Yeast-form wall Protein 1 (YWP1) in Candida albicans

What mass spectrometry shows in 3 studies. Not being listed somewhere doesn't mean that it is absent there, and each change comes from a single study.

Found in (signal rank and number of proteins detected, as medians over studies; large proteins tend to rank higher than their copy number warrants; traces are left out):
• cultured cells — #570 of 3600 (3 studies, 460 to 580)

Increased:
• Candida albicans cells | gid5 deletion vs wild type | 2.2-fold (n=3)

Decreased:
• Candida albicans SC5314 cells | YNB-NAG vs YNB minimal medium | 4.5-fold (n=4)
• Candida albicans SC5314 cells | Lee medium vs YNB minimal medium | 4.3-fold (n=4)
• Candida albicans SC5314 cells | Spider medium vs YNB minimal medium | 13-fold (n=4)